**UGT79B4 UDP-glycosyltransferase 79B4, Arabidopsis thaliana**

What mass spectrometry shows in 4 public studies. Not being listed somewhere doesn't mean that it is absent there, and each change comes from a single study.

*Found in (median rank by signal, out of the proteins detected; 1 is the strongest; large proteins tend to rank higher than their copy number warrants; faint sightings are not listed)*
root — no. 2900 of 7600 (3 studies, 1900 to 3100)

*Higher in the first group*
nitrogen starvation vs control with nitrogen, in atg8 nine-gene mutant — Arabidopsis thaliana plants — 7.6× (n=4)

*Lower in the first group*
10 mM KNO3 vs 1 mM KNO3, in Col-0 wild type — roots of 11-day-old Arabidopsis thaliana seedlings — 1.6× (n=4)